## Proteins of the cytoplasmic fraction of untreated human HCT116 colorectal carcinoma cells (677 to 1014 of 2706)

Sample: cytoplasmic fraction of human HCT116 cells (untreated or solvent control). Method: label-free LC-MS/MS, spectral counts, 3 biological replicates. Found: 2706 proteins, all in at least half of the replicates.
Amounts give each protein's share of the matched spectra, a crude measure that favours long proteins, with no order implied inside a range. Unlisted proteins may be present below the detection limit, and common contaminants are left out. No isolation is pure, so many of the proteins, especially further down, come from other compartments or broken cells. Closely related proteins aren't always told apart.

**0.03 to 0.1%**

| Gene | Accession |
| --- | --- |
| ABCE1 | P61221 |
| ABCF2 | Q9UG63 |
| ACAT2 | Q9BWD1 |
| ACBD3 | Q9H3P7 |
| ACOT9 | Q9Y305 |
| ACP1 | P24666 |
| ACTC1 | P68032 |
| ADPRS | Q9NX46 |
| AFG3L2 | Q9Y4W6 |
| AIFM1 | O95831 |
| AIMP2 | Q13155 |
| AIP | O00170 |
| AK3 | Q9UIJ7 |
| AKR7A2 | O43488 |
| ALCAM | Q13740 |
| ALDH2 | P05091 |
| ALDH9A1 | P49189 |
| ALYREF | Q86V81 |
| ANP32B | Q92688 |
| ANP32E | Q9BTT0 |
| AP1B1 | Q10567 |
| AP1G1 | O43747 |
| AP2A1 | O95782 |
| AP3B1 | O00203 |
| ARHGAP18 | Q8N392 |
| ARPC1B | O15143 |
| ASPH | Q12797 |
| ATAD3A | Q9NVI7 |
| ATP1B3 | P54709 |
| ATP5F1C | P36542 |
| ATP5PD | O75947 |
| ATP6V1B2 | P21281 |
| ATXN2L | Q8WWM7 |
| BAG2 | O95816 |
| BAG3 | O95817 |
| BPNT1 | O95861 |
| CALB2 | P22676 |
| CAPG | P40121 |
| CAPZA2 | P47755 |
| CAVIN1 | Q6NZI2 |
| CCDC6 | Q16204 |
| CD109 | Q6YHK3 |
| CD2AP | Q9Y5K6 |
| CKAP5 | Q14008 |
| CMPK1 | P30085 |
| COPS2 | P61201 |
| COPS6 | Q7L5N1 |
| COTL1 | Q14019 |
| CRKL | P46109 |
| CRYZ | Q08257 |
| CSNK2B | P67870 |
| CSTB | P04080 |
| CTSB | P07858 |
| CUL1 | Q13616 |
| CUL4B | Q13620 |
| CYC1 | P08574 |
| CYFIP1 | Q7L576 |
| DBI | P07108 |
| DCTN2 | Q13561 |
| DCTPP1 | Q9H773 |
| DDT | P30046 |
| DDX17 | Q92841 |
| DDX42 | Q86XP3 |
| DHFR | P00374 |
| DHX30 | Q7L2E3 |
| DIS3 | Q9Y2L1 |
| DLD | P09622 |
| DNAJC9 | Q8WXX5 |
| DNPEP | Q9ULA0 |
| DSG2 | Q14126 |
| DSP | P15924 |
| DSTN | P60981 |
| DTYMK | P23919 |
| DUT | P33316 |
| DYNC1LI1 | Q9Y6G9 |
| EDC4 | Q6P2E9 |
| EGFR | P00533 |
| EHD4 | Q9H223 |
| EIF1 | P41567 |
| EIF2A | Q9BY44 |
| EIF4E | P06730 |
| EIF6 | P56537 |
| ELOB | Q15370 |
| ELP1 | O95163 |
| EML2 | O95834 |
| EML4 | Q9HC35 |
| ENOPH1 | Q9UHY7 |
| EPPK1 | P58107 |
| ESYT1 | Q9BSJ8 |
| FAM120A | Q9NZB2 |
| FAT1 | Q14517 |
| FBXO2 | Q9UK22 |
| FKBP3 | Q00688 |
| FTH1 | P02794 |
| G3BP2 | Q9UN86 |
| GAA | P10253 |
| GBE1 | Q04446 |
| GBF1 | Q92538 |
| GCLC | P48506 |
| GET3 | O43681 |
| GFM1 | Q96RP9 |
| GFUS | Q13630 |
| GLOD4 | Q9HC38 |
| GNAI2 | P04899 |
| GNB1 | P62873 |
| GNB2 | P62879 |
| GRB2 | P62993 |
| GSTK1 | Q9Y2Q3 |
| H4C1 | P62805 |
| HECTD1 | Q9ULT8 |
| HIBADH | P31937 |
| HMGA1 | P17096 |
| HMOX2 | P30519 |
| HNRNPA2B1 | P22626 |
| HNRNPA3 | P51991 |
| HNRNPD | Q14103 |
| HNRNPDL | O14979 |
| HNRNPM | P52272 |
| HNRNPUL1 | Q9BUJ2 |
| HPCAL1 | P37235 |
| HSPBP1 | Q9NZL4 |
| IDH3A | P50213 |
| IDH3B | O43837 |
| IDI1 | Q13907 |
| IGF2BP3 | O00425 |
| IL18 | Q14116 |
| ILF2 | Q12905 |
| IMMT | Q16891 |
| IPO4 | Q8TEX9 |
| ITGA3 | P26006 |
| ITPRID2 | P28290 |
| JPT1 | Q9UK76 |
| JPT2 | Q9H910 |
| JUP | P14923 |
| KLC1 | Q07866 |
| KPNA4 | O00629 |
| LGALS3BP | Q08380 |
| LIG1 | P18858 |
| LMAN1 | P49257 |
| LMNA | P02545 |
| LUC7L2 | Q9Y383 |
| MAP2K2 | P36507 |
| MAP2K3 | P46734 |
| MAPRE1 | Q15691 |
| MAT2B | Q9NZL9 |
| MDH1 | P40925 |
| MRPL38 | Q96DV4 |
| MRPS22 | P82650 |
| MRPS27 | Q92552 |
| MTCH2 | Q9Y6C9 |
| MTHFD1L | Q6UB35 |
| MTPN | P58546 |
| MVD | P53602 |
| NAA10 | P41227 |
| NAA50 | Q9GZZ1 |
| NACA | E9PAV3 |
| NAE1 | Q13564 |
| NAXE | Q8NCW5 |
| NDUFA9 | Q16795 |
| NDUFS2 | O75306 |
| NDUFS3 | O75489 |
| NDUFV1 | P49821 |
| NHERF1 | O14745 |
| NHLRC2 | Q8NBF2 |
| NIT2 | Q9NQR4 |
| NMD3 | Q96D46 |
| NME2 | P22392 |
| NMT1 | P30419 |
| NOB1 | Q9ULX3 |
| NPLOC4 | Q8TAT6 |
| NPM1 | P06748 |
| NRDC | O43847 |
| NT5DC1 | Q5TFE4 |
| NT5E | P21589 |
| NUDT21 | O43809 |
| NUTF2 | P61970 |
| NXN | Q6DKJ4 |
| OGFR | Q9NZT2 |
| OXSR1 | O95747 |
| PAFAH1B2 | P68402 |
| PAFAH1B3 | Q15102 |
| PBK | Q96KB5 |
| PCBD1 | P61457 |
| PCK2 | Q16822 |
| PCMT1 | P22061 |
| PDCD5 | O14737 |
| PDE12 | Q6L8Q7 |
| PDHB | P11177 |
| PDLIM1 | O00151 |
| PDLIM5 | Q96HC4 |
| PDXDC1 | Q6P996 |
| PDXK | O00764 |
| PFDN5 | Q99471 |
| PFDN6 | O15212 |
| PFKL | P17858 |
| PFN2 | P35080 |
| PGRMC1 | O00264 |
| PITPNB | P48739 |
| PLS1 | Q14651 |
| PLS3 | P13797 |
| PPIB | P23284 |
| PPME1 | Q9Y570 |
| PPP2CA | P67775 |
| PPP3CA | Q08209 |
| PRPSAP1 | Q14558 |
| PSMA3 | P25788 |
| PSMA4 | P25789 |
| PSMD14 | O00487 |
| PSMD4 | P55036 |
| PSMD8 | P48556 |
| PSMG1 | O95456 |
| PTPN1 | P18031 |
| PYCR2 | Q96C36 |
| RAB2A | P61019 |
| RAD23B | P54727 |
| RANBP1 | P43487 |
| RANBP3 | Q9H6Z4 |
| RANGAP1 | P46060 |
| RAP1GDS1 | P52306 |
| RBBP4 | Q09028 |
| RCN2 | Q14257 |
| RELA | Q04206 |
| RFC5 | P40937 |
| RO60 | P10155 |
| ROCK2 | O75116 |
| RPA3 | P35244 |
| RPIA | P49247 |
| RPL10 | P27635 |
| RPL13A | P40429 |
| RPL14 | P50914 |
| RPL15 | P61313 |
| RPL30 | P62888 |
| RPL6 | Q02878 |
| RPLP1 | P05386 |
| RPS11 | P62280 |
| RPS14 | P62263 |
| RPS15A | P62244 |
| RPS16 | P62249 |
| RPS18 | P62269 |
| RPS19 | P39019 |
| RPS21 | P63220 |
| RPS27A | P62979 |
| RPS7 | P62081 |
| RTRAF | Q9Y224 |
| SART3 | Q15020 |
| SCFD1 | Q8WVM8 |
| SCP2 | P22307 |
| SEPTIN11 | Q9NVA2 |
| SF1 | Q15637 |
| SGTA | O43765 |
| SH3KBP1 | Q96B97 |
| SKP1 | P63208 |
| SLC25A11 | Q02978 |
| SLC25A24 | Q6NUK1 |
| SNX1 | Q13596 |
| SNX5 | Q9Y5X3 |
| SPAG9 | O60271 |
| SPR | P35270 |
| SRPK1 | Q96SB4 |
| SSBP1 | Q04837 |
| SSRP1 | Q08945 |
| ST13 | P50502 |
| STAU1 | O95793 |
| STK24 | Q9Y6E0 |
| TBCA | O75347 |
| TBCD | Q9BTW9 |
| TIMM44 | O43615 |
| TMED10 | P49755 |
| TMED9 | Q9BVK6 |
| TOMM22 | Q9NS69 |
| TOMM34 | Q15785 |
| TPD52 | P55327 |
| TRMT10C | Q7L0Y3 |
| TUBB3 | Q13509 |
| TUBB6 | Q9BUF5 |
| TXNDC12 | O95881 |
| TXNDC17 | Q9BRA2 |
| TYMS | P04818 |
| UAP1 | Q16222 |
| UBA3 | Q8TBC4 |
| UBE2I | P63279 |
| UBE2K | P61086 |
| UBE2L3 | P68036 |
| UBE2V1 | Q13404 |
| UBE2Z | Q9H832 |
| UFL1 | O94874 |
| UQCRFS1 | P47985 |
| VPS26A | O75436 |
| YWHAG | P61981 |
| YWHAH | Q04917 |
| ZMPSTE24 | O75844 |
| ZPR1 | O75312 |

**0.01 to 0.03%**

| Gene | Accession |
| --- | --- |
| ABCD3 | P28288 |
| ACSL4 | O60488 |
| AK1 | P00568 |
| BLMH | Q13867 |
| CARM1 | Q86X55 |
| CELF1 | Q92879 |
| CNPY2 | Q9Y2B0 |
| COPZ1 | P61923 |
| COX5B | P10606 |
| DNAAF5 | Q86Y56 |
| ERP44 | Q9BS26 |
| ESRP1 | Q6NXG1 |
| FAF1 | Q9UNN5 |
| FTL | P02792 |
| FUBP3 | Q96I24 |
| GNA11 | P29992 |
| GPS1 | Q13098 |
| GTF2I | P78347 |
| HEXB | P07686 |
| HINT1 | P49773 |
| HLA-C | P10321 |
| HSD17B12 | Q53GQ0 |
| IDH3G | P51553 |
| MIX23 | Q4VC31 |
| MRPL15 | Q9P015 |
| MRPL44 | Q9H9J2 |
| MYH10 | P35580 |
| MYH14 | Q7Z406 |
| NCEH1 | Q6PIU2 |
| NLN | Q9BYT8 |
| NLRP2 | Q9NX02 |
| PFDN2 | Q9UHV9 |
| PMPCB | O75439 |
| POR | P16435 |
| PSMB4 | P28070 |
| PTGES2 | Q9H7Z7 |
| RCC1 | P18754 |
| RNMT | O43148 |
| RPL23A | P62750 |
| RPL36 | Q9Y3U8 |
| RPS5 | P46782 |
| SARS2 | Q9NP81 |
| SBDS | Q9Y3A5 |
| SLIRP | Q9GZT3 |
| SRPRB | Q9Y5M8 |
| VBP1 | P61758 |